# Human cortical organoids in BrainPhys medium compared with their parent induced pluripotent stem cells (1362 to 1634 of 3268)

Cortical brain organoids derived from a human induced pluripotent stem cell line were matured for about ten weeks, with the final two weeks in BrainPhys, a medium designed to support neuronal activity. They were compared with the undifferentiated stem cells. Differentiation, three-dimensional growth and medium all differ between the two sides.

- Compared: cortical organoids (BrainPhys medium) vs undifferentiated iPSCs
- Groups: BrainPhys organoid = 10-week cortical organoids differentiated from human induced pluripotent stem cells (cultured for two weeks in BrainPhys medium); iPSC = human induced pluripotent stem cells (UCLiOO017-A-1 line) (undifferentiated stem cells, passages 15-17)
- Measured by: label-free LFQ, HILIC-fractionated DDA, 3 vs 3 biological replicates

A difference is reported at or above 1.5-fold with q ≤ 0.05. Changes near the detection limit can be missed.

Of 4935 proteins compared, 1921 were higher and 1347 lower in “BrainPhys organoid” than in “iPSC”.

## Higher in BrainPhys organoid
{"gene": "TM9SF3", "description": "Transmembrane 9 superfamily member 3", "fold_change": "4.1×"}
{"gene": "VPS35", "description": "Vacuolar protein sorting-associated protein 35", "fold_change": "4×"}
{"gene": "NDUFC2/NDUFC2-KCTD14", "description": "NADH dehydrogenase [ubiquinone] 1 subunit C2", "fold_change": "4×"}
{"gene": "ERO1A", "description": "ERO1-like protein alpha", "fold_change": "4×"}
{"gene": "PPP2R2D", "description": "Serine/threonine-protein phosphatase 2A 55 kDa regulatory subunit B delta isoform", "fold_change": "4×"}
{"gene": "MDH2", "description": "Malate dehydrogenase, mitochondrial", "fold_change": "4×"}
{"gene": "RAB2A", "description": "Ras-related protein Rab-2A", "fold_change": "4×"}
{"gene": "KIF21A", "description": "Kinesin-like protein KIF21A", "fold_change": "4×"}
{"gene": "MAGI3", "description": "Membrane-associated guanylate kinase, WW and PDZ domain-containing protein 3", "fold_change": "4×"}
{"gene": "CYB5R3", "description": "NADH-cytochrome b5 reductase 3", "fold_change": "4×"}
{"gene": "ATP6V1D", "description": "V-type proton ATPase subunit D", "fold_change": "4×"}
{"gene": "NECAP1", "description": "Adaptin ear-binding coat-associated protein 1", "fold_change": "4×"}
{"gene": "SERINC1", "description": "Serine incorporator 1", "fold_change": "4×"}
{"gene": "RASSF2", "description": "Ras association domain-containing protein 2", "fold_change": "4×"}
{"gene": "PGM2L1", "description": "Glucose 1,6-bisphosphate synthase", "fold_change": "4×"}
{"gene": "NAGLU", "description": "Alpha-N-acetylglucosaminidase", "fold_change": "4×"}
{"gene": "PPFIA2", "description": "Liprin-alpha-2", "fold_change": "4×"}
{"gene": "HDHD3", "description": "Haloacid dehalogenase-like hydrolase domain-containing protein 3", "fold_change": "4×"}
{"gene": "RETREG3", "description": "Reticulophagy regulator 3", "fold_change": "3.9×"}
{"gene": "GNAI3", "description": "Guanine nucleotide-binding protein G(i) subunit alpha-3", "fold_change": "3.9×"}
{"gene": "SEZ6L2", "description": "Seizure 6-like protein 2", "fold_change": "3.9×"}
{"gene": "GOT2", "description": "Aspartate aminotransferase, mitochondrial", "fold_change": "3.9×"}
{"gene": "PCYOX1", "description": "Prenylcysteine oxidase 1", "fold_change": "3.9×"}
{"gene": "PICK1", "description": "PRKCA-binding protein", "fold_change": "3.9×"}
{"gene": "PC", "description": "Pyruvate carboxylase, mitochondrial", "fold_change": "3.9×"}
{"gene": "VAT1", "description": "Synaptic vesicle membrane protein VAT-1 homolog", "fold_change": "3.9×"}
{"gene": "SUN2", "description": "SUN domain-containing protein 2", "fold_change": "3.9×"}
{"gene": "PPP1R7", "description": "Protein phosphatase 1 regulatory subunit 7", "fold_change": "3.9×"}
{"gene": "RELA", "description": "Transcription factor p65", "fold_change": "3.9×"}
{"gene": "RAB24", "description": "Ras-related protein Rab-24", "fold_change": "3.9×"}
{"gene": "ATP6V1B2", "description": "V-type proton ATPase subunit B, brain isoform", "fold_change": "3.9×"}
{"gene": "TUBB4B", "description": "Tubulin beta-4B chain", "fold_change": "3.9×"}
{"gene": "SLC44A2", "description": "Choline transporter-like protein 2", "fold_change": "3.8×"}
{"gene": "CHMP6", "description": "Charged multivesicular body protein 6", "fold_change": "3.8×"}
{"gene": "SNRPD1", "description": "Small nuclear ribonucleoprotein Sm D1", "fold_change": "3.8×"}
{"gene": "UQCRC1", "description": "Cytochrome b-c1 complex subunit 1, mitochondrial", "fold_change": "3.8×"}
{"gene": "VCPKMT", "description": "Protein N-lysine methyltransferase METTL21D", "fold_change": "3.8×"}
{"gene": "PI4KA", "description": "Phosphatidylinositol 4-kinase alpha", "fold_change": "3.8×"}
{"gene": "CTBP1", "description": "C-terminal-binding protein 1", "fold_change": "3.8×"}
{"gene": "RENBP", "description": "N-acylglucosamine 2-epimerase", "fold_change": "3.8×"}
{"gene": "ARMCX3", "description": "Armadillo repeat-containing X-linked protein 3", "fold_change": "3.8×"}
{"gene": "KIF2A", "description": "Kinesin-like protein KIF2A", "fold_change": "3.8×"}
{"gene": "RBBP9", "description": "Serine hydrolase RBBP9", "fold_change": "3.8×"}
{"gene": "ME2", "description": "NAD-dependent malic enzyme, mitochondrial", "fold_change": "3.8×"}
{"gene": "GBA2", "description": "Non-lysosomal glucosylceramidase", "fold_change": "3.8×"}
{"gene": "PPP2R5C", "description": "Serine/threonine-protein phosphatase 2A 56 kDa regulatory subunit gamma isoform", "fold_change": "3.8×"}
{"gene": "MGRN1", "description": "E3 ubiquitin-protein ligase MGRN1", "fold_change": "3.7×"}
{"gene": "TMEM30A", "description": "Cell cycle control protein 50A", "fold_change": "3.7×"}
{"gene": "DOCK4", "description": "Dedicator of cytokinesis protein 4", "fold_change": "3.7×"}
{"gene": "ADD2", "description": "Beta-adducin", "fold_change": "3.7×"}
{"gene": "GALNS", "description": "N-acetylgalactosamine-6-sulfatase", "fold_change": "3.7×"}
{"gene": "ETFA", "description": "Electron transfer flavoprotein subunit alpha, mitochondrial", "fold_change": "3.7×"}
{"gene": "VPS50", "description": "Syndetin", "fold_change": "3.7×"}
{"gene": "TBPL1", "description": "TATA box-binding protein-like 1", "fold_change": "3.7×"}
{"gene": "DYNC1LI2", "description": "Cytoplasmic dynein 1 light intermediate chain 2", "fold_change": "3.7×"}
{"gene": "MRPS18A", "description": "Large ribosomal subunit protein mL66", "fold_change": "3.7×"}
{"gene": "PON2", "description": "Serum paraoxonase/arylesterase 2", "fold_change": "3.7×"}
{"gene": "USE1", "description": "Vesicle transport protein USE1", "fold_change": "3.7×"}
{"gene": "ACTR2", "description": "Actin-related protein 2", "fold_change": "3.7×"}
{"gene": "MMUT", "description": "Methylmalonyl-CoA mutase, mitochondrial", "fold_change": "3.7×"}
{"gene": "RPTOR", "description": "Regulatory-associated protein of mTOR", "fold_change": "3.7×"}
{"gene": "OSBPL8", "description": "Oxysterol-binding protein-related protein 8", "fold_change": "3.6×"}
{"gene": "MLYCD", "description": "Malonyl-CoA decarboxylase, mitochondrial", "fold_change": "3.6×"}
{"gene": "CLIP2", "description": "CAP-Gly domain-containing linker protein 2", "fold_change": "3.6×"}
{"gene": "SLC27A4", "description": "Long-chain fatty acid transport protein 4", "fold_change": "3.6×"}
{"gene": "PRDX5", "description": "Peroxiredoxin-5, mitochondrial", "fold_change": "3.6×"}
{"gene": "PYGB", "description": "Glycogen phosphorylase, brain form", "fold_change": "3.6×"}
{"gene": "VDAC2", "description": "Non-selective voltage-gated ion channel VDAC2", "fold_change": "3.6×"}
{"gene": "FSCN1", "description": "Fascin", "fold_change": "3.6×"}
{"gene": "CAT", "description": "Catalase", "fold_change": "3.6×"}
{"gene": "RNH1", "description": "Ribonuclease inhibitor", "fold_change": "3.6×"}
{"gene": "NDUFA8", "description": "NADH dehydrogenase [ubiquinone] 1 alpha subcomplex subunit 8", "fold_change": "3.6×"}
{"gene": "MRPL18", "description": "Large ribosomal subunit protein uL18m", "fold_change": "3.6×"}
{"gene": "STK39", "description": "STE20/SPS1-related proline-alanine-rich protein kinase", "fold_change": "3.6×"}
{"gene": "NIPSNAP1", "description": "Protein NipSnap homolog 1", "fold_change": "3.5×"}
{"gene": "VDAC1", "description": "Non-selective voltage-gated ion channel VDAC1", "fold_change": "3.5×"}
{"gene": "HOOK3", "description": "Protein Hook homolog 3", "fold_change": "3.5×"}
{"gene": "NCKAP1", "description": "Nck-associated protein 1", "fold_change": "3.5×"}
{"gene": "PAFAH1B1", "description": "Platelet-activating factor acetylhydrolase IB subunit beta", "fold_change": "3.5×"}
{"gene": "PDHA1", "description": "Pyruvate dehydrogenase E1 component subunit alpha, somatic form, mitochondrial", "fold_change": "3.5×"}
{"gene": "LONP2", "description": "Lon protease homolog 2, peroxisomal", "fold_change": "3.5×"}
{"gene": "CLU", "description": "Clusterin", "fold_change": "3.5×"}
{"gene": "PANK4", "description": "4'-phosphopantetheine phosphatase", "fold_change": "3.5×"}
{"gene": "SCCPDH", "description": "Saccharopine dehydrogenase-like oxidoreductase", "fold_change": "3.5×"}
{"gene": "TMEM9", "description": "Proton-transporting V-type ATPase complex assembly regulator TMEM9", "fold_change": "3.5×"}
{"gene": "KBTBD6", "description": "Kelch repeat and BTB domain-containing protein 6", "fold_change": "3.5×"}
{"gene": "NDUFS8", "description": "NADH dehydrogenase [ubiquinone] iron-sulfur protein 8, mitochondrial", "fold_change": "3.5×"}
{"gene": "FKBP1A", "description": "Peptidyl-prolyl cis-trans isomerase FKBP1A", "fold_change": "3.5×"}
{"gene": "NDUFB8", "description": "NADH dehydrogenase [ubiquinone] 1 beta subcomplex subunit 8, mitochondrial", "fold_change": "3.5×"}
{"gene": "CCP110", "description": "Centriolar coiled-coil protein of 110 kDa", "fold_change": "3.5×"}
{"gene": "RAP1GAP2", "description": "Rap1 GTPase-activating protein 2", "fold_change": "3.5×"}

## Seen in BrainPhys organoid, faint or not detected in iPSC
{"gene_name": "SYT4", "name": "Synaptotagmin-4", "replicates_detected": "3/3"}
{"gene_name": "CDH10", "name": "Cadherin-10", "replicates_detected": "3/3"}
{"gene_name": "SEZ6", "name": "Seizure protein 6 homolog", "replicates_detected": "3/3"}
{"gene_name": "TMEM63C", "name": "Osmosensitive cation channel TMEM63C", "replicates_detected": "3/3"}
{"gene_name": "SLC41A3", "name": "Solute carrier family 41 member 3", "replicates_detected": "3/3"}
{"gene_name": "RGS12", "name": "Regulator of G-protein signaling 12", "replicates_detected": "3/3"}
{"gene_name": "SRP19", "name": "Signal recognition particle 19 kDa protein", "replicates_detected": "3/3"}
{"gene_name": "NDUFA3", "name": "NADH dehydrogenase [ubiquinone] 1 alpha subcomplex subunit 3", "replicates_detected": "3/3"}
{"gene_name": "SLC24A2", "name": "Sodium/potassium/calcium exchanger 2", "replicates_detected": "3/3"}
{"gene_name": "FGF12", "name": "Fibroblast growth factor 12", "replicates_detected": "3/3"}
{"gene_name": "SLC23A2", "name": "Solute carrier family 23 member 2", "replicates_detected": "3/3"}
{"gene_name": "SLC25A36", "name": "Solute carrier family 25 member 36", "replicates_detected": "3/3"}
{"gene_name": "ELAPOR1", "name": "Endosome/lysosome-associated apoptosis and autophagy regulator 1", "replicates_detected": "3/3"}
{"gene_name": "FERRY3", "name": "Ferry endosomal RAB5 effector complex subunit 3", "replicates_detected": "3/3"}
{"gene_name": "XKR7", "name": "XK-related protein 7", "replicates_detected": "3/3"}
{"gene_name": "ANKIB1", "name": "Ankyrin repeat and IBR domain-containing protein 1", "replicates_detected": "3/3"}
{"gene_name": "SYT3", "name": "Synaptotagmin-3", "replicates_detected": "3/3"}
{"gene_name": "LETMD1", "name": "LETM1 domain-containing protein 1", "replicates_detected": "3/3"}
{"gene_name": "ACVR2A", "name": "Activin receptor type-2A", "replicates_detected": "3/3"}
{"gene_name": "LPGAT1", "name": "Acyl-CoA:lysophosphatidylglycerol acyltransferase 1", "replicates_detected": "3/3"}
{"gene_name": "TMEM132B", "name": "Transmembrane protein 132B", "replicates_detected": "3/3"}
{"gene_name": "GRIK2", "name": "Glutamate receptor ionotropic, kainate 2", "replicates_detected": "3/3"}
{"gene_name": "B4GALNT1", "name": "Beta-1,4 N-acetylgalactosaminyltransferase 1", "replicates_detected": "3/3"}
{"gene_name": "PRMT2", "name": "Protein arginine N-methyltransferase 2", "replicates_detected": "3/3"}
{"gene_name": "SLC25A27", "name": "Mitochondrial uncoupling protein 4", "replicates_detected": "3/3"}
{"gene_name": "LONRF2", "name": "LON peptidase N-terminal domain and RING finger protein 2", "replicates_detected": "3/3"}
{"gene_name": "NETO2", "name": "Neuropilin and tolloid-like protein 2", "replicates_detected": "3/3"}
{"gene_name": "TEX2", "name": "Testis-expressed protein 2", "replicates_detected": "3/3"}
{"gene_name": "SLC25A23", "name": "Mitochondrial adenyl nucleotide antiporter SLC25A23", "replicates_detected": "3/3"}
{"gene_name": "APBA2", "name": "Amyloid-beta A4 precursor protein-binding family A member 2", "replicates_detected": "3/3"}
{"gene_name": "CHST1", "name": "Carbohydrate sulfotransferase 1", "replicates_detected": "3/3"}
{"gene_name": "CAB39L", "name": "Calcium-binding protein 39-like", "replicates_detected": "3/3"}
{"gene_name": "PCDH8", "name": "Protocadherin-8", "replicates_detected": "3/3"}
{"gene_name": "GUCY1A1", "name": "Guanylate cyclase soluble subunit alpha-1", "replicates_detected": "3/3"}
{"gene_name": "GABRA1", "name": "Gamma-aminobutyric acid receptor subunit alpha-1", "replicates_detected": "3/3"}
{"gene_name": "RTN4RL2", "name": "Reticulon-4 receptor-like 2", "replicates_detected": "3/3"}
{"gene_name": "TCP11L1", "name": "T-complex protein 11-like protein 1", "replicates_detected": "3/3"}
{"gene_name": "GRAMD1B", "name": "Protein Aster-B", "replicates_detected": "3/3"}
{"gene_name": "NUDT3", "name": "Diphosphoinositol polyphosphate phosphohydrolase 1", "replicates_detected": "3/3"}
{"gene_name": "DAGLB", "name": "Diacylglycerol lipase-beta", "replicates_detected": "3/3"}
{"gene_name": "ELMO1", "name": "Engulfment and cell motility protein 1", "replicates_detected": "3/3"}
{"gene_name": "RIMBP2", "name": "RIMS-binding protein 2", "replicates_detected": "3/3"}
{"gene_name": "EFNB3", "name": "Ephrin-B3", "replicates_detected": "3/3"}
{"gene_name": "FBXW9", "name": "F-box/WD repeat-containing protein 9", "replicates_detected": "3/3"}
{"gene_name": "ANKRD46", "name": "Ankyrin repeat domain-containing protein 46", "replicates_detected": "3/3"}
{"gene_name": "FHIP2B", "name": "FHF complex subunit HOOK-interacting protein 2B", "replicates_detected": "3/3"}
{"gene_name": "FPGT", "name": "Fucose-1-phosphate guanylyltransferase", "replicates_detected": "3/3"}
{"gene_name": "VKORC1L1", "name": "Vitamin K epoxide reductase complex subunit 1-like protein 1", "replicates_detected": "3/3"}
{"gene_name": "CDIPT", "name": "CDP-diacylglycerol--inositol 3-phosphatidyltransferase", "replicates_detected": "3/3"}
{"gene_name": "GDPD5", "name": "Glycerophosphodiester phosphodiesterase domain-containing protein 5", "replicates_detected": "3/3"}
{"gene_name": "PPTC7", "name": "Protein phosphatase PTC7 homolog", "replicates_detected": "3/3"}
{"gene_name": "CCDC92", "name": "Coiled-coil domain-containing protein 92", "replicates_detected": "3/3"}
{"gene_name": "SPRYD7", "name": "SPRY domain-containing protein 7", "replicates_detected": "3/3"}
{"gene_name": "MAP3K5", "name": "Mitogen-activated protein kinase kinase kinase 5", "replicates_detected": "3/3"}
{"gene_name": "DGKE", "name": "Diacylglycerol kinase epsilon", "replicates_detected": "3/3"}
{"gene_name": "USP31", "name": "Ubiquitin carboxyl-terminal hydrolase 31", "replicates_detected": "3/3"}
{"gene_name": "BCAR3", "name": "Breast cancer anti-estrogen resistance protein 3", "replicates_detected": "3/3"}
{"gene_name": "TMEM186", "name": "Transmembrane protein 186", "replicates_detected": "3/3"}
{"gene_name": "WDSUB1", "name": "WD repeat, SAM and U-box domain-containing protein 1", "replicates_detected": "3/3"}
{"gene_name": "PCDHA2", "name": "Protocadherin alpha-2", "replicates_detected": "3/3"}
{"gene_name": "RALGAPA2", "name": "Ral GTPase-activating protein subunit alpha-2", "replicates_detected": "3/3"}
{"gene_name": "SYT13", "name": "Synaptotagmin-13", "replicates_detected": "3/3"}
{"gene_name": "MBOAT2", "name": "Membrane-bound glycerophospholipid O-acyltransferase 2", "replicates_detected": "3/3"}
{"gene_name": "SELENOM", "name": "Selenoprotein M", "replicates_detected": "3/3"}
{"gene_name": "FSTL5", "name": "Follistatin-related protein 5", "replicates_detected": "3/3"}
{"gene_name": "MYORG", "name": "Myogenesis-regulating glycosidase", "replicates_detected": "3/3"}
{"gene_name": "NDFIP1", "name": "NEDD4 family-interacting protein 1", "replicates_detected": "3/3"}
{"gene_name": "SLC7A14", "name": "Solute carrier family 7 member 14", "replicates_detected": "3/3"}
{"gene_name": "CLN5", "name": "Bis(monoacylglycero)phosphate synthase CLN5", "replicates_detected": "3/3"}
{"gene_name": "PTGR3", "name": "Prostaglandin reductase 3", "replicates_detected": "3/3"}
{"gene_name": "ADCK1", "name": "AarF domain-containing protein kinase 1", "replicates_detected": "3/3"}
{"gene_name": "GRM7", "name": "Metabotropic glutamate receptor 7", "replicates_detected": "3/3"}
{"gene_name": "FAM168A", "name": "Protein FAM168A", "replicates_detected": "3/3"}
{"gene_name": "ASTN2", "name": "Astrotactin-2", "replicates_detected": "3/3"}
{"gene_name": "R3HCC1", "name": "R3H and coiled-coil domain-containing protein 1", "replicates_detected": "3/3"}
{"gene_name": "HYCC2", "name": "Hyccin 2", "replicates_detected": "3/3"}
{"gene_name": "MICU3", "name": "Calcium uptake protein 3, mitochondrial", "replicates_detected": "3/3"}
{"gene_name": "LMO3", "name": "LIM domain only protein 3", "replicates_detected": "3/3"}
{"gene_name": "GRIN2B", "name": "Glutamate receptor ionotropic, NMDA 2B", "replicates_detected": "3/3"}
{"gene_name": "DCTN6", "name": "Dynactin subunit 6", "replicates_detected": "3/3"}
{"gene_name": "SLC25A52", "name": "Mitochondrial nicotinamide adenine dinucleotide transporter SLC25A52", "replicates_detected": "3/3"}
{"gene_name": "UQCC4", "name": "Ubiquinol-cytochrome c reductase complex assembly factor 4", "replicates_detected": "3/3"}
{"gene_name": "MAN2A2", "name": "Alpha-mannosidase 2x", "replicates_detected": "3/3"}
{"gene_name": "LRRTM2", "name": "Leucine-rich repeat transmembrane neuronal protein 2", "replicates_detected": "3/3"}
{"gene_name": "C11orf54", "name": "Ester hydrolase C11orf54", "replicates_detected": "3/3"}
{"gene_name": "CLK1", "name": "Dual specificity protein kinase CLK1", "replicates_detected": "3/3"}
{"gene_name": "PTRH1", "name": "Peptidyl-tRNA hydrolase", "replicates_detected": "3/3"}
{"gene_name": "ZBTB18", "name": "Zinc finger and BTB domain-containing protein 18", "replicates_detected": "3/3"}
{"gene_name": "GDAP2", "name": "Ganglioside-induced differentiation-associated protein 2", "replicates_detected": "3/3"}
{"gene_name": "RAB39A", "name": "Ras-related protein Rab-39A", "replicates_detected": "3/3"}
{"gene_name": "CACNA1A", "name": "Voltage-dependent P/Q-type calcium channel subunit alpha-1A", "replicates_detected": "3/3"}

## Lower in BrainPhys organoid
{"gene": "RPS27", "name": "Small ribosomal subunit protein eS27", "fold_change": "5×"}
{"gene": "CLIC4", "name": "Chloride intracellular channel protein 4", "fold_change": "5×"}
{"gene": "THOC1", "name": "THO complex subunit 1", "fold_change": "5×"}
{"gene": "APRT", "name": "Adenine phosphoribosyltransferase", "fold_change": "5×"}
{"gene": "POLR2A", "name": "DNA-directed RNA polymerase II subunit RPB1", "fold_change": "5×"}
{"gene": "NUDT15", "name": "Nucleotide triphosphate diphosphatase NUDT15", "fold_change": "5×"}
{"gene": "STAT3", "name": "Signal transducer and activator of transcription 3", "fold_change": "5×"}
{"gene": "FBXO22", "name": "F-box only protein 22", "fold_change": "4.9×"}
{"gene": "SLAIN2", "name": "SLAIN motif-containing protein 2", "fold_change": "4.9×"}
{"gene": "ADA", "name": "Adenosine deaminase", "fold_change": "4.9×"}
{"gene": "RAD50", "name": "DNA repair protein RAD50", "fold_change": "4.9×"}
{"gene": "DKC1", "name": "H/ACA ribonucleoprotein complex subunit DKC1", "fold_change": "4.9×"}
{"gene": "DHX16", "name": "Pre-mRNA-splicing factor ATP-dependent RNA helicase DHX16", "fold_change": "4.9×"}
{"gene": "EXOSC7", "name": "Exosome complex component RRP42", "fold_change": "4.8×"}
{"gene": "BRD4", "name": "Bromodomain-containing protein 4", "fold_change": "4.8×"}
{"gene": "DHX36", "name": "ATP-dependent DNA/RNA helicase DHX36", "fold_change": "4.8×"}
{"gene": "PSIP1", "name": "PC4 and SFRS1-interacting protein", "fold_change": "4.8×"}
{"gene": "THBS1", "name": "Thrombospondin-1", "fold_change": "4.8×"}
{"gene": "CBX3", "name": "Chromobox protein homolog 3", "fold_change": "4.8×"}
{"gene": "CBL", "name": "E3 ubiquitin-protein ligase CBL", "fold_change": "4.8×"}
{"gene": "PPAT", "name": "Amidophosphoribosyltransferase", "fold_change": "4.8×"}
{"gene": "PPWD1", "name": "Peptidylprolyl isomerase domain and WD repeat-containing protein 1", "fold_change": "4.8×"}
{"gene": "MSH6", "name": "DNA mismatch repair protein Msh6", "fold_change": "4.8×"}
{"gene": "MSH2", "name": "DNA mismatch repair protein Msh2", "fold_change": "4.8×"}
{"gene": "IGF2BP3", "name": "Insulin-like growth factor 2 mRNA-binding protein 3", "fold_change": "4.7×"}
{"gene": "AAMDC", "name": "Mth938 domain-containing protein", "fold_change": "4.7×"}
{"gene": "SSRP1", "name": "FACT complex subunit SSRP1", "fold_change": "4.7×"}
{"gene": "PACSIN3", "name": "Protein kinase C and casein kinase substrate in neurons protein 3", "fold_change": "4.7×"}
{"gene": "NUMA1", "name": "Nuclear mitotic apparatus protein 1", "fold_change": "4.7×"}
{"gene": "PRMT3", "name": "Protein arginine N-methyltransferase 3", "fold_change": "4.7×"}
{"gene": "WDR46", "name": "WD repeat-containing protein 46", "fold_change": "4.7×"}
{"gene": "PRPF3", "name": "U4/U6 small nuclear ribonucleoprotein Prp3", "fold_change": "4.6×"}
{"gene": "CNNM3", "name": "Metal transporter CNNM3", "fold_change": "4.6×"}
{"gene": "PYGL", "name": "Glycogen phosphorylase, liver form", "fold_change": "4.6×"}
{"gene": "RNF2", "name": "E3 ubiquitin-protein ligase RING2", "fold_change": "4.6×"}
{"gene": "ACIN1", "name": "Apoptotic chromatin condensation inducer 1", "fold_change": "4.6×"}
{"gene": "LRRFIP1", "name": "Leucine-rich repeat flightless-interacting protein 1", "fold_change": "4.6×"}
{"gene": "CTR9", "name": "RNA polymerase-associated protein CTR9 homolog", "fold_change": "4.6×"}
{"gene": "MSH3", "name": "DNA mismatch repair protein Msh3", "fold_change": "4.6×"}
{"gene": "RBM5", "name": "RNA-binding protein 5", "fold_change": "4.6×"}
{"gene": "SMC3", "name": "Structural maintenance of chromosomes protein 3", "fold_change": "4.6×"}
{"gene": "SEC16A", "name": "Protein transport protein Sec16A", "fold_change": "4.6×"}
{"gene": "ARMT1", "name": "Damage-control phosphatase ARMT1", "fold_change": "4.5×"}
{"gene": "RSU1", "name": "Ras suppressor protein 1", "fold_change": "4.5×"}
{"gene": "UBTF", "name": "Nucleolar transcription factor 1", "fold_change": "4.5×"}
{"gene": "UBXN7", "name": "UBX domain-containing protein 7", "fold_change": "4.5×"}
{"gene": "PSAT1", "name": "Phosphoserine aminotransferase", "fold_change": "4.5×"}
{"gene": "RPL5", "name": "Large ribosomal subunit protein uL18", "fold_change": "4.5×"}
{"gene": "RANBP2", "name": "E3 SUMO-protein ligase RanBP2", "fold_change": "4.5×"}
{"gene": "ZNF384", "name": "Zinc finger protein 384", "fold_change": "4.5×"}
{"gene": "NMRAL1", "name": "NmrA-like family domain-containing protein 1", "fold_change": "4.5×"}
{"gene": "OGFOD1", "name": "Prolyl 3-hydroxylase OGFOD1", "fold_change": "4.5×"}
{"gene": "STAT1", "name": "Signal transducer and activator of transcription 1-alpha/beta", "fold_change": "4.5×"}
{"gene": "RAMAC/RAMACL", "name": "RNA guanine-N7 methyltransferase activating subunit", "fold_change": "4.5×"}
{"gene": "FKBP10", "name": "Peptidyl-prolyl cis-trans isomerase FKBP10", "fold_change": "4.5×"}
{"gene": "TPM3", "name": "Tropomyosin alpha-3 chain", "fold_change": "4.5×"}
{"gene": "GTF3C3", "name": "General transcription factor 3C polypeptide 3", "fold_change": "4.5×"}
{"gene": "GEMIN5", "name": "Gem-associated protein 5", "fold_change": "4.4×"}
{"gene": "NAA25", "name": "N-alpha-acetyltransferase 25, NatB auxiliary subunit", "fold_change": "4.4×"}
{"gene": "EIF3E", "name": "Eukaryotic translation initiation factor 3 subunit E", "fold_change": "4.4×"}
{"gene": "ARMCX2", "name": "Armadillo repeat-containing X-linked protein 2", "fold_change": "4.4×"}
{"gene": "EPB41", "name": "Protein 4.1", "fold_change": "4.4×"}
{"gene": "EZR", "name": "Ezrin", "fold_change": "4.4×"}
{"gene": "FNBP1", "name": "Formin-binding protein 1", "fold_change": "4.4×"}
{"gene": "CTDP1", "name": "RNA polymerase II subunit A C-terminal domain phosphatase", "fold_change": "4.4×"}
{"gene": "TCERG1", "name": "Transcription elongation regulator 1", "fold_change": "4.4×"}
{"gene": "API5", "name": "Apoptosis inhibitor 5", "fold_change": "4.4×"}
{"gene": "FASTKD2", "name": "FAST kinase domain-containing protein 2, mitochondrial", "fold_change": "4.4×"}
{"gene": "KIF4A", "name": "Chromosome-associated kinesin KIF4A", "fold_change": "4.4×"}
{"gene": "KAT8", "name": "Histone acetyltransferase KAT8", "fold_change": "4.4×"}
{"gene": "DRG1", "name": "Developmentally-regulated GTP-binding protein 1", "fold_change": "4.4×"}
{"gene": "IWS1", "name": "Protein IWS1 homolog", "fold_change": "4.4×"}
{"gene": "PPIL4", "name": "Peptidyl-prolyl cis-trans isomerase-like 4", "fold_change": "4.4×"}
{"gene": "NACC1", "name": "Nucleus accumbens-associated protein 1", "fold_change": "4.4×"}
{"gene": "PIH1D1", "name": "PIH1 domain-containing protein 1", "fold_change": "4.3×"}
{"gene": "LBR", "name": "Delta(14)-sterol reductase LBR", "fold_change": "4.3×"}
{"gene": "ASNS", "name": "Asparagine synthetase [glutamine-hydrolyzing]", "fold_change": "4.3×"}
{"gene": "PARP1", "name": "Poly [ADP-ribose] polymerase 1", "fold_change": "4.3×"}
{"gene": "TRIM33", "name": "E3 ubiquitin-protein ligase TRIM33", "fold_change": "4.3×"}
{"gene": "RPS28", "name": "Small ribosomal subunit protein eS28", "fold_change": "4.3×"}
{"gene": "RPL34", "name": "Large ribosomal subunit protein eL34", "fold_change": "4.3×"}
{"gene": "CDC37", "name": "Hsp90 co-chaperone Cdc37", "fold_change": "4.3×"}
{"gene": "QPRT", "name": "Nicotinate-nucleotide pyrophosphorylase [carboxylating]", "fold_change": "4.2×"}
{"gene": "ARGLU1", "name": "Arginine and glutamate-rich protein 1", "fold_change": "4.2×"}
{"gene": "UGP2", "name": "UTP--glucose-1-phosphate uridylyltransferase", "fold_change": "4.2×"}
{"gene": "SUGT1", "name": "Protein SGT1 homolog", "fold_change": "4.2×"}
{"gene": "RPL13", "name": "Large ribosomal subunit protein eL13", "fold_change": "4.2×"}
{"gene": "AK4", "name": "Adenylate kinase 4, mitochondrial", "fold_change": "4.2×"}
{"gene": "SLC2A3/SLC2A14", "name": "Solute carrier family 2, facilitated glucose transporter member 3", "fold_change": "4.2×"}
{"gene": "MAPK14", "name": "Mitogen-activated protein kinase 14", "fold_change": "4.2×"}
{"gene": "TBL1XR1", "name": "F-box-like/WD repeat-containing protein TBL1XR1", "fold_change": "4.2×"}